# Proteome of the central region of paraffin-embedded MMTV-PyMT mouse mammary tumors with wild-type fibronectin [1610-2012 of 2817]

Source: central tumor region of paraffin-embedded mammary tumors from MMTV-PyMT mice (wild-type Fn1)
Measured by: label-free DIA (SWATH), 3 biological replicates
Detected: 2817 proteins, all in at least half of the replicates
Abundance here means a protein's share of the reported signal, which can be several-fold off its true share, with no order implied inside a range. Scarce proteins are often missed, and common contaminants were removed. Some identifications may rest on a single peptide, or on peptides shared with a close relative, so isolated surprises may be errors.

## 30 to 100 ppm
Adi1 – Acireductone dioxygenase [Q99JT9]
Amt – Aminomethyltransferase, mitochondrial [Q8CFA2]
Ap1m2 – AP-1 complex subunit mu-2 [Q9WVP1]
Atp6ap1 – V-type proton ATPase subunit S1 [Q9R1Q9]
Casp6 – Caspase-6 [O08738]
Cfh – Complement factor H [P06909]
Chordc1 – Cysteine and histidine-rich domain-containing protein 1 [Q9D1P4]
Clic6 – Chloride intracellular channel protein 6 [Q8BHB9]
Dut – Deoxyuridine 5'-triphosphate nucleotidohydrolase [Q9CQ43]
Emilin1 – EMILIN-1 [Q99K41]
Fdps – Farnesyl pyrophosphate synthase [Q920E5]
Gfpt1 – Glutamine--fructose-6-phosphate aminotransferase [isomerizing] 1 [P47856]
Ggh – Gamma-glutamyl hydrolase [Q9Z0L8]
Glrx – Glutaredoxin-1 [Q9QUH0]
Gmppb – Mannose-1-phosphate guanylyltransferase catalytic subunit beta [Q8BTZ7]
Ilk – Scaffold protein ILK [O55222]
Mix23 – Protein MIX23 [Q8R3Q6]
Ndufa10 – NADH dehydrogenase [ubiquinone] 1 alpha subcomplex subunit 10, mitochondrial [Q99LC3]
Nsun2 – RNA cytosine C(5)-methyltransferase NSUN2 [Q1HFZ0]
Nudt16l1 – Tudor-interacting repair regulator protein [Q8VHN8]
Plod1 – Procollagen-lysine,2-oxoglutarate 5-dioxygenase 1 [Q9R0E2]
Raver1 – Ribonucleoprotein PTB-binding 1 [Q9CW46]
Reep5 – Receptor expression-enhancing protein 5 [Q60870]
Srprb – Signal recognition particle receptor subunit beta [P47758]
Tecr – Very-long-chain enoyl-CoA reductase [Q9CY27]
Tfap2a – Transcription factor AP-2-alpha [P34056]
Trnt1 – CCA tRNA nucleotidyltransferase 1, mitochondrial [Q8K1J6]

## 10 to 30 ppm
Aacs – Acetoacetyl-CoA synthetase [Q9D2R0]
Aamdc – Mth938 domain-containing protein [Q8R0P4]
Aars1 – Alanine--tRNA ligase, cytoplasmic [Q8BGQ7]
Abcd3 – ATP-binding cassette sub-family D member 3 [P55096]
Acadsb – Short/branched chain specific acyl-CoA dehydrogenase, mitochondrial [Q9DBL1]
Acbd3 – Golgi resident protein GCP60 [Q8BMP6]
Adgrb2 – Adhesion G protein-coupled receptor B2 [Q8CGM1]
Adipoq – Adiponectin [Q60994]
Adss2 – Adenylosuccinate synthetase isozyme 2 [P46664]
Aifm1 – Apoptosis-inducing factor 1, mitochondrial [Q9Z0X1]
Aimp2 – Aminoacyl tRNA synthase complex-interacting multifunctional protein 2 [Q8R010]
Aip – AH receptor-interacting protein [O08915]
Akr1b7 – Aldo-keto reductase family 1 member B7 [P21300]
Akr7a2 – Aflatoxin B1 aldehyde reductase member 2 [Q8CG76]
Alad – Delta-aminolevulinic acid dehydratase [P10518]
Ap1b1/Ap2b1 – AP-1 complex subunit beta-1 [O35643]
Ap2b1 – AP-2 complex subunit beta [Q9DBG3]
Apool – MICOS complex subunit Mic27 [Q78IK4]
App – Amyloid-beta precursor protein [P12023]
Aqp5 – Aquaporin-5 [Q9WTY4]
Arfgap1 – ADP-ribosylation factor GTPase-activating protein 1 [Q9EPJ9]
Arfip1 – Arfaptin-1 [G5E8V9]
Arhgdib – Rho GDP-dissociation inhibitor 2 [Q61599]
Arl3 – ADP-ribosylation factor-like protein 3 [Q9WUL7]
Arl8b – ADP-ribosylation factor-like protein 8B [Q9CQW2]
Asns – Asparagine synthetase [glutamine-hydrolyzing] [Q61024]
Asrgl1 – Isoaspartyl peptidase/L-asparaginase [Q8C0M9]
Atp5pf – ATP synthase peripheral stalk subunit F6, mitochondrial [P97450]
Atp6ap2 – Renin receptor [Q9CYN9]
Atp6v0d1 – V-type proton ATPase subunit d 1 [P51863]
Atp6v1c2/Atp6v1c1 – V-type proton ATPase subunit C 2 [Q99L60]
Atp6v1d – V-type proton ATPase subunit D [P57746]
Atxn2l – Ataxin-2-like protein [Q7TQH0]
B4galt1 – Beta-1,4-galactosyltransferase 1 [P15535]
Bag2 – BAG family molecular chaperone regulator 2 [Q91YN9]
Bag3 – BAG family molecular chaperone regulator 3 [Q9JLV1]
Bax – Apoptosis regulator BAX [Q07813]
Bcas2 – Pre-mRNA-splicing factor SPF27 [Q9D287]
Bola1 – BolA-like protein 1 [Q9D8S9]
Bphl – Serine hydrolase BPHL [Q8R164]
Bpifb5 – BPI fold containing family B, member 5 [Q3UQ05]
Bpnt2 – Golgi-resident adenosine 3',5'-bisphosphate 3'-phosphatase [Q80V26]
C1qa – Complement C1q subcomponent subunit A [P98086]
Cab39l – Calcium-binding protein 39-like [Q9DB16]
Casp3 – Caspase-3 [P70677]
Cast – Calpastatin [P51125]
Cavin2 – Caveolae-associated protein 2 [Q63918]
Cbr4 – 3-oxoacyl-[acyl-carrier-protein] reductase [Q91VT4]
Cdipt – CDP-diacylglycerol--inositol 3-phosphatidyltransferase [Q8VDP6]
Cdk11b – Cyclin-dependent kinase 11B [P24788]
Cdkn2aip – CDKN2A-interacting protein [Q8BI72]
Ceacam1 – Cell adhesion molecule CEACAM1 [P31809]
Celf2 – CUGBP Elav-like family member 2 [Q9Z0H4]
Cenpv – Centromere protein V [Q9CXS4]
Clpp – ATP-dependent Clp protease proteolytic subunit, mitochondrial [O88696]
Cmpk2 – UMP-CMP kinase 2, mitochondrial [Q3U5Q7]
Col11a1 – Collagen alpha-1(XI) chain [Q61245]
Col5a2 – Collagen alpha-2(V) chain [Q3U962]
Commd2 – COMM domain-containing protein 2 [Q8BXC6]
Cope – Coatomer subunit epsilon [O89079]
Cops4 – COP9 signalosome complex subunit 4 [O88544]
Cops6 – COP9 signalosome complex subunit 6 [O88545]
Cops7a – COP9 signalosome complex subunit 7a [Q9CZ04]
Coro1c – Coronin-1C [Q9WUM4]
Cpne1 – Copine-1 [Q8C166]
Cpq – Carboxypeptidase Q [Q9WVJ3]
Cpsf1 – Cleavage and polyadenylation specificity factor subunit 1 [Q9EPU4]
Cryab – Alpha-crystallin B chain [P23927]
Csk – Tyrosine-protein kinase CSK [P41241]
Csnk1d – Casein kinase I isoform delta [Q9DC28]
Cst3 – Cystatin-C [P21460]
Ctnnbl1 – Beta-catenin-like protein 1 [Q9CWL8]
Ctsa – Lysosomal protective protein [P16675]
Cuta – Protein CutA [Q9CQ89]
Cxadr – Coxsackievirus and adenovirus receptor homolog [P97792]
Cyb5b – Cytochrome b5 type B [Q9CQX2]
Cyrib – CYFIP-related Rac1 interactor B [Q921M7]
Dbt – Lipoamide acyltransferase component of branched-chain alpha-keto acid dehydrogenase complex, mitochondrial [P53395]
Dcn – Decorin [P28654]
Dctn3 – Dynactin subunit 3 [Q9Z0Y1]
Dcxr – L-xylulose reductase [Q91X52]
Ddi2 – Protein DDI1 homolog 2 [A2ADY9]
Ddx27 – Probable ATP-dependent RNA helicase DDX27 [Q921N6]
Dhrs7 – Dehydrogenase/reductase SDR family member 7 [Q9CXR1]
Dnajc10 – DnaJ homolog subfamily C member 10 [Q9DC23]
Dnm2/Dnm3 – Dynamin-2 [P39054]
Dpm1 – Dolichol-phosphate mannosyltransferase subunit 1 [O70152]
Dpysl3 – Dihydropyrimidinase-related protein 3 [Q62188]
Dsg2 – Desmoglein-2 [O55111]
Dtd2 – D-aminoacyl-tRNA deacylase 2 [Q8BHA3]
Egfr – Epidermal growth factor receptor [Q01279]
Ehd2 – EH domain-containing protein 2 [Q8BH64]
Ehd3 – EH domain-containing protein 3 [Q9QXY6]
Ehd4 – EH domain-containing protein 4 [Q9EQP2]
Eif3m – Eukaryotic translation initiation factor 3 subunit M [Q99JX4]
Emc1 – ER membrane protein complex subunit 1 [Q8C7X2]
Emd – Emerin [O08579]
Enpp3 – Ectonucleotide pyrophosphatase/phosphodiesterase family member 3 [Q6DYE8]
env – Envelope polyprotein [Q80SW4]
Eps15l1 – Epidermal growth factor receptor substrate 15-like 1 [Q60902]
Erap1 – Endoplasmic reticulum aminopeptidase 1 [Q9EQH2]
Esyt1 – Extended synaptotagmin-1 [Q3U7R1]
Ets1 – Protein C-ets-1 [P27577]
Etv6 – Transcription factor ETV6 [P97360]
Exosc5 – Exosome complex component RRP46 [Q9CRA8]
F11r – Junctional adhesion molecule A [O88792]
F2 – Prothrombin [P19221]
Fads2 – Acyl-CoA 6-desaturase [Q9Z0R9]
FAM120A – Constitutive coactivator of PPAR-gamma-like protein 1 [Q6A0A9]
Fam32a – Protein FAM32A [Q9CR80]
Fam98b – Protein FAM98B [Q80VD1]
Fbxo22 – F-box only protein 22 [Q78JE5]
Fdx1 – Adrenodoxin, mitochondrial [P46656]
Fis1 – Mitochondrial fission 1 protein [Q9CQ92]
Frg1 – Protein FRG1 [P97376]
Galc – Galactocerebrosidase [P54818]
Gale – UDP-glucose 4-epimerase [Q8R059]
Galk2 – N-acetylgalactosamine kinase [Q68FH4]
Galns – N-acetylgalactosamine-6-sulfatase [Q571E4]
Gca – Grancalcin [Q8VC88]
Gcdh – Glutaryl-CoA dehydrogenase, mitochondrial [Q60759]
Gda – Guanine deaminase [Q9R111]
Gga1 – ADP-ribosylation factor-binding protein GGA1 [Q8R0H9]
Ggt1 – Glutathione hydrolase 1 proenzyme [Q60928]
Gm2a – Ganglioside GM2 activator [Q60648]
Gnai3 – Guanine nucleotide-binding protein G(i) subunit alpha-3 [Q9DC51]
Gne – Bifunctional UDP-N-acetylglucosamine 2-epimerase/N-acetylmannosamine kinase [Q91WG8]
Gnpnat1 – Glucosamine 6-phosphate N-acetyltransferase [Q9JK38]
Gns – N-acetylglucosamine-6-sulfatase [Q8BFR4]
Gpd1l – Glycerol-3-phosphate dehydrogenase 1-like protein [Q3ULJ0]
Gpld1 – Phosphatidylinositol-glycan-specific phospholipase D [O70362]
Gps1 – COP9 signalosome complex subunit 1 [Q99LD4]
Gtf2a2 – Transcription initiation factor IIA subunit 2 [Q80ZM7]
Gtf2b – Transcription initiation factor IIB [P62915]
Gtf2f2 – General transcription factor IIF subunit 2 [Q8R0A0]
Gtf2i – General transcription factor II-I [Q9ESZ8]
Gtpbp4 – GTP-binding protein 4 [Q99ME9]
Guk1 – Guanylate kinase [Q64520]
Gyg1 – Glycogenin-1 [Q9R062]
H2-Ab1 – H-2 class II histocompatibility antigen, A beta chain [P14483]
Hacd3 – Very-long-chain (3R)-3-hydroxyacyl-CoA dehydratase 3 [Q8K2C9]
Hagh – Hydroxyacylglutathione hydrolase, mitochondrial [Q99KB8]
Hexa – Beta-hexosaminidase subunit alpha [P29416]
Hibadh – 3-hydroxyisobutyrate dehydrogenase, mitochondrial [Q99L13]
Hibch – 3-hydroxyisobutyryl-CoA hydrolase, mitochondrial [Q8QZS1]
Hmgn1 – Non-histone chromosomal protein HMG-14 [P18608]
Hmox2 – Heme oxygenase 2 [O70252]
Hnrnph3 – Heterogeneous nuclear ribonucleoprotein H3 [D3YWT1]
Hspa13 – Heat shock 70 kDa protein 13 [Q8BM72]
Htra2 – Serine protease HTRA2, mitochondrial [Q9JIY5]
Iars2 – Isoleucine--tRNA ligase, mitochondrial [Q8BIJ6]
Ifi35 – Interferon-induced 35 kDa protein homolog [Q9D8C4]
Ifitm3 – Interferon-induced transmembrane protein 3 [Q9CQW9]
Igbp1 – Immunoglobulin-binding protein 1 [Q61249]
Igkv5-39 – Immunoglobulin kappa variable 5-39 [A0A075B5M7]
Iglv1 – Immunoglobulin lambda variable 1 [A0A075B663]
Inhca – Inhibitor of carbonic anhydrase [Q9DBD0]
Ipo5 – Importin-5 [Q8BKC5]
Itga3 – Integrin alpha-3 [Q62470]
Itgb4 – Integrin beta-4 [A2A863]
Ivd – Isovaleryl-CoA dehydrogenase, mitochondrial [Q9JHI5]
Kif5b – Kinesin-1 heavy chain [Q61768]
Klc3 – Kinesin light chain 3 [Q91W40]
Lad1 – Ladinin-1 [P57016]
Lalba – Alpha-lactalbumin [P29752]
Lamtor1 – Ragulator complex protein LAMTOR1 [Q9CQ22]
Lamtor2 – Ragulator complex protein LAMTOR2 [Q9JHS3]
Lamtor3 – Ragulator complex protein LAMTOR3 [O88653]
Larp1 – La-related protein 1 [Q6ZQ58]
Lars1 – Leucine--tRNA ligase, cytoplasmic [Q8BMJ2]
Lgalsl – Galectin-related protein [Q8VED9]
Lig3 – DNA ligase 3 [P97386]
Lman2l – VIP36-like protein [P59481]
Lrba – Lipopolysaccharide-responsive and beige-like anchor protein [Q9ESE1]
Lrrc47 – Leucine-rich repeat-containing protein 47 [Q505F5]
Lsm14a – Protein LSM14 homolog A [Q8K2F8]
Ltbp3 – Latent-transforming growth factor beta-binding protein 3 [Q61810]
Lyar – Cell growth-regulating nucleolar protein [Q08288]
Mad2l1 – Mitotic spindle assembly checkpoint protein MAD2A [Q9Z1B5]
Man2a1 – Alpha-mannosidase 2 [P27046]
Maoa – Amine oxidase [flavin-containing] A [Q64133]
Map7 – Ensconsin [O88735]
Mccc2 – Methylcrotonoyl-CoA carboxylase beta chain, mitochondrial [Q3ULD5]
Mcm4 – DNA replication licensing factor MCM4 [P49717]
Mcm6 – DNA replication licensing factor MCM6 [P97311]
Mcm7 – DNA replication licensing factor MCM7 [Q61881]
Med15 – Mediator of RNA polymerase II transcription subunit 15 [Q924H2]
Memo1 – Protein MEMO1 [Q91VH6]
Metap1 – Methionine aminopeptidase 1 [Q8BP48]
Metap2 – Methionine aminopeptidase 2 [O08663]
Mfap1a/Mfap1b – Microfibrillar-associated protein 1A [C0HKD8]
Mpst – 3-mercaptopyruvate sulfurtransferase [Q99J99]
Mri1 – Methylthioribose-1-phosphate isomerase [Q9CQT1]
Mrpl4 – Large ribosomal subunit protein uL4m [Q9DCU6]
Mrpl41 – Large ribosomal subunit protein mL41 [Q9CQN7]
Mrpl55 – Large ribosomal subunit protein mL55 [Q9CZ83]
Mrps21 – Small ribosomal subunit protein bS21m [P58059]
Mrto4 – mRNA turnover protein 4 homolog [Q9D0I8]
Msh2 – DNA mismatch repair protein Msh2 [P43247]
Msi2 – RNA-binding protein Musashi homolog 2 [Q920Q6]
Msra – Mitochondrial peptide methionine sulfoxide reductase [Q9D6Y7]
Msrb3 – Methionine-R-sulfoxide reductase B3, mitochondrial [Q8BU85]
Mtatp8 – ATP synthase F(0) complex subunit 8 [P03930]
Mug1 – Murinoglobulin-1 [P28665]
Mvd – Diphosphomevalonate decarboxylase [Q99JF5]
Myh14 – Myosin-14 [Q6URW6]
Naa15 – N-alpha-acetyltransferase 15, NatA auxiliary subunit [Q80UM3]
Nagk – N-acetyl-D-glucosamine kinase [Q9QZ08]
Nap1l4 – Nucleosome assembly protein 1-like 4 [Q78ZA7]
Napa – Alpha-soluble NSF attachment protein [Q9DB05]
Ncam1 – Neural cell adhesion molecule 1 [P13595]
Nck2 – Cytoplasmic protein NCK2 [O55033]
Ndrg1 – Protein NDRG1 [Q62433]
Nenf – Neudesin [Q9CQ45]
Nfyc – Nuclear transcription factor Y subunit gamma [P70353]
Nif3l1 – NIF3-like protein 1 [Q9EQ80]
Nip7 – 60S ribosome subunit biogenesis protein NIP7 homolog [Q9CXK8]
Nit2 – Omega-amidase NIT2 [Q9JHW2]
Nop2 – 28S rRNA (cytosine-C(5))-methyltransferase [Q922K7]
Nptn – Neuroplastin [P97300]
Nsdhl – Sterol-4-alpha-carboxylate 3-dehydrogenase, decarboxylating [Q9R1J0]
Numa1 – Nuclear mitotic apparatus protein 1 [E9Q7G0]
Nup210 – Nuclear pore membrane glycoprotein 210 [Q9QY81]
Nup54 – Nuclear pore complex protein Nup54 [Q8BTS4]
Nup62 – Nuclear pore glycoprotein p62 [Q63850]
Nup93 – Nuclear pore complex protein Nup93 [Q8BJ71]
Nup98 – Nuclear pore complex protein Nup98-Nup96 [Q6PFD9]
Orm1 – Alpha-1-acid glycoprotein 1 [Q60590]
Oxct1 – Succinyl-CoA:3-ketoacid coenzyme A transferase 1, mitochondrial [Q9D0K2]
P4ha1 – Prolyl 4-hydroxylase subunit alpha-1 [Q60715]
Pak1ip1 – p21-activated protein kinase-interacting protein 1 [Q9DCE5]
Pcmt1 – Protein-L-isoaspartate(D-aspartate) O-methyltransferase [P23506]
Pcyt1a – Choline-phosphate cytidylyltransferase A [P49586]
Pdhx – Pyruvate dehydrogenase protein X component, mitochondrial [Q8BKZ9]
Pdlim4 – PDZ and LIM domain protein 4 [P70271]
Pdxk – Pyridoxal kinase [Q8K183]
Pea15 – Astrocytic phosphoprotein PEA-15 [Q62048]
Pgam5 – Serine/threonine-protein phosphatase PGAM5, mitochondrial [Q8BX10]
Pgm3 – Phosphoacetylglucosamine mutase [Q9CYR6]
Pin1 – Peptidyl-prolyl cis-trans isomerase NIMA-interacting 1 [Q9QUR7]
Pitpna – Phosphatidylinositol transfer protein alpha isoform [P53810]
Plod3 – Multifunctional procollagen lysine hydroxylase and glycosyltransferase LH3 [Q9R0E1]
Plrg1 – Pleiotropic regulator 1 [Q922V4]
Pmpca – Mitochondrial-processing peptidase subunit alpha [Q9DC61]
Pnn – Pinin [O35691]
Poldip2 – Polymerase delta-interacting protein 2 [Q91VA6]
Polr2e – DNA-directed RNA polymerases I, II, and III subunit RPABC1 [Q80UW8]
Pon3 – Serum paraoxonase/lactonase 3 [Q62087]
Ppat – Amidophosphoribosyltransferase [Q8CIH9]
Ppp2r2a – Serine/threonine-protein phosphatase 2A 55 kDa regulatory subunit B alpha isoform [Q6P1F6]
Ppp2r5d – Serine/threonine-protein phosphatase 2A 56 kDa regulatory subunit [Q7TNL5]
Ppt2 – Lysosomal thioesterase PPT2 [O35448]
Prkag1 – 5'-AMP-activated protein kinase subunit gamma-1 [O54950]
Prpf38a – Pre-mRNA-splicing factor 38A [Q4FK66]
Prpf4 – U4/U6 small nuclear ribonucleoprotein Prp4 [Q9DAW6]
Prpsap2/Prpsap1 – Phosphoribosyl pyrophosphate synthase-associated protein 2 [Q8R574]
Prrc2c – Protein PRRC2C [Q3TLH4]
Psmg1 – Proteasome assembly chaperone 1 [Q9JK23]
Psph – Phosphoserine phosphatase [Q99LS3]
Ptgr2 – Prostaglandin reductase 2 [Q8VDQ1]
Ptprf – Receptor-type tyrosine-protein phosphatase F [A2A8L5]
Pus7 – Pseudouridylate synthase 7 homolog [Q91VU7]
Pxdn – Peroxidasin homolog [Q3UQ28]
QNG1 – Queuosine 5'-phosphate N-glycosylase/hydrolase [G3X8U3]
Rab21 – Ras-related protein Rab-21 [P35282]
Ralb – Ras-related protein Ral-B [Q9JIW9]
Rap1b – Ras-related protein Rap-1b [Q99JI6]
Rapgef4 – Rap guanine nucleotide exchange factor 4 [Q9EQZ6]
Rbm10 – RNA-binding protein 10 [Q99KG3]
Rbm15 – RNA-binding protein 15 [Q0VBL3]
Rbm17 – Splicing factor 45 [Q8JZX4]
Rbm47 – RNA-binding protein 47 [Q91WT8]
Rbp4 – Retinol-binding protein 4 [Q00724]
Rbx1 – E3 ubiquitin-protein ligase RBX1 [P62878]
Rcn1 – Reticulocalbin-1 [Q05186]
Rer1 – Protein RER1 [Q9CQU3]
Rfk – Riboflavin kinase [Q8CFV9]
Rnase4 – Ribonuclease 4 [Q9JJH1]
Rnf2 – E3 ubiquitin-protein ligase RING2 [Q9CQJ4]
Rpa1 – Replication protein A 70 kDa DNA-binding subunit [Q8VEE4]
Rrm1 – Ribonucleoside-diphosphate reductase large subunit [P07742]
Rrs1 – Ribosome biogenesis regulatory protein homolog [Q9CYH6]
Scpep1 – Retinoid-inducible serine carboxypeptidase [Q920A5]
Sdf2l1 – Stromal cell-derived factor 2-like protein 1 [Q9ESP1]
Sec62 – Translocation protein SEC62 [Q8BU14]
Sec63 – Translocation protein SEC63 homolog [Q8VHE0]
Septin11 – Septin-11 [Q8C1B7]
Serpine2 – Glia-derived nexin [Q07235]
Serpinf1 – Pigment epithelium-derived factor [P97298]
Serpinf2 – Alpha-2-antiplasmin [Q61247]
Sgpl1 – Sphingosine-1-phosphate lyase 1 [Q8R0X7]
Sh3bgrl2 – SH3 domain-binding glutamic acid-rich-like protein 2 [Q8BG73]
Sh3gl1 – Endophilin-A2 [Q62419]
Shq1 – Protein SHQ1 homolog [Q7TMX5]
Slc1a7 – Excitatory amino acid transporter 5 [Q8JZR4]
Slc25a1 – Tricarboxylate transport protein, mitochondrial [Q8JZU2]
Slc25a12 – Electrogenic aspartate/glutamate antiporter SLC25A12, mitochondrial [Q8BH59]
Slc29a1 – Equilibrative nucleoside transporter 1 [Q9JIM1]
Slc35a4 [A0A087WQH8]
Sltm – SAFB-like transcription modulator [Q8CH25]
Smap1 – Stromal membrane-associated protein 1 [Q91VZ6]
Smarcc2 – SWI/SNF complex subunit SMARCC2 [Q6PDG5]
Smarce1 – SWI/SNF-related matrix-associated actin-dependent regulator of chromatin subfamily E member 1 [O54941]
Smc3 – Structural maintenance of chromosomes protein 3 [Q9CW03]
Smchd1 – Structural maintenance of chromosomes flexible hinge domain-containing protein 1 [Q6P5D8]
Smoc1 – SPARC-related modular calcium-binding protein 1 [Q8BLY1]
Sms – Spermine synthase [P97355]
Smyd5 – Protein-lysine N-trimethyltransferase SMYD5 [Q3TYX3]
Snrnp200 – U5 small nuclear ribonucleoprotein 200 kDa helicase [Q6P4T2]
Snrnp27 – U4/U6.U5 small nuclear ribonucleoprotein 27 kDa protein [Q8K194]
Snrpf – Small nuclear ribonucleoprotein F [P62307]
Snta1/Sntb2/Sntb1 – Alpha-1-syntrophin [Q61234]
Sntb2 – Beta-2-syntrophin [Q61235]
Snx6 – Sorting nexin-6 [Q6P8X1]
Son – Protein SON [Q9QX47]
Sparcl1 – SPARC-like protein 1 [P70663]
Spcs2 – Signal peptidase complex subunit 2 [Q9CYN2]
Spryd4 – SPRY domain-containing protein 4 [Q91WK1]
Stat3 – Signal transducer and activator of transcription 3 [P42227]
Strap – Serine-threonine kinase receptor-associated protein [Q9Z1Z2]
Strbp/Ilf3 – Spermatid perinuclear RNA-binding protein [Q91WM1]
Stx12 – Syntaxin-12 [Q9ER00]
Stx7 – Syntaxin-7 [O70439]
Stxbp2 – Syntaxin-binding protein 2 [Q64324]
Supt16h – FACT complex subunit SPT16 [Q920B9]
Swap70 – Switch-associated protein 70 [Q6A028]
Sypl1 – Synaptophysin-like protein 1 [O09117]
Taf4b – Transcription initiation factor TFIID subunit 4B [G5E8Z2]
Tbcb – Tubulin-folding cofactor B [Q9D1E6]
Tbcc – Tubulin-specific chaperone C [Q8VCN9]
Tchh – Trichohyalin [A0A0B4J1F9]
Tcn2 – Transcobalamin-2 [O88968]
Tfrc – Transferrin receptor protein 1 [Q62351]
Timm44 – Mitochondrial import inner membrane translocase subunit TIM44 [O35857]
Timm9 – Mitochondrial import inner membrane translocase subunit Tim9 [Q9WV98]
Tjp1 – Tight junction protein 1 [P39447]
Tm9sf4 – Transmembrane 9 superfamily member 4 [Q8BH24]
Tma7 – Translation machinery-associated protein 7 [Q8K003]
Tmco1 – Calcium load-activated calcium channel [Q921L3]
Tmed3 – Transmembrane emp24 domain-containing protein 3 [Q78IS1]
Tmem14c – Transmembrane protein 14C [Q9CQN6]
Tmem214 – Transmembrane protein 214 [Q8BM55]
Tmem43 – Transmembrane protein 43 [Q9DBS1]
Tmx1 – Thioredoxin-related transmembrane protein 1 [Q8VBT0]
Tomm22 – Mitochondrial import receptor subunit TOM22 homolog [Q9CPQ3]
Tor1aip1 – Torsin-1A-interacting protein 1 [Q921T2]
Tpd52l1 – Tumor protein D53 [O54818]
Tra2a – Transformer-2 protein homolog alpha [Q6PFR5]
Trpc4/Trpc5 – Short transient receptor potential channel 4 [Q9QUQ5]
Trpc4ap – Short transient receptor potential channel 4-associated protein [Q9JLV2]
Trps1 – Zinc finger transcription factor Trps1 [Q925H1]
Tsnax – Translin-associated protein X [Q9QZE7]
Tuba3a – Tubulin alpha-3 chain [P05214]
Tubb3 – Tubulin beta-3 chain [Q9ERD7]
Twf2 – Twinfilin-2 [Q9Z0P5]
Uap1l1 – UDP-N-acetylhexosamine pyrophosphorylase-like protein 1 [Q3TW96]
Ube2z – Ubiquitin-conjugating enzyme E2 Z [Q3UE37]
Ubfd1 – Ubiquitin domain-containing protein UBFD1 [Q78JW9]
Ubqln2 – Ubiquilin-2 [Q9QZM0]
Ubtf – Nucleolar transcription factor 1 [P25976]
Ugdh – UDP-glucose 6-dehydrogenase [O70475]
Unc119b – Protein unc-119 homolog B [Q8C4B4]
Usp10 – Ubiquitin carboxyl-terminal hydrolase 10 [P52479]
Usp39 – Ubiquitin carboxyl-terminal hydrolase 39 [Q3TIX9]
Vapb – Vesicle-associated membrane protein-associated protein B [Q9QY76]
Vps26b – Vacuolar protein sorting-associated protein 26B [Q8C0E2]
Vps35 – Vacuolar protein sorting-associated protein 35 [Q9EQH3]
Wdr77 – Methylosome protein WDR77 [Q99J09]
Xpo1 – Exportin-1 [Q6P5F9]
Xrcc1 – DNA repair protein XRCC1 [Q60596]
Xrcc5 – X-ray repair cross-complementing protein 5 [P27641]
Xrcc6 – X-ray repair cross-complementing protein 6 [P23475]
Xrn2 – 5'-3' exoribonuclease 2 [Q9DBR1]
Ythdf3 – YTH domain-containing family protein 3 [Q8BYK6]
Zc3h11a – Zinc finger CCCH domain-containing protein 11A [Q6NZF1]
Znrd2 – Protein ZNRD2 [P56873]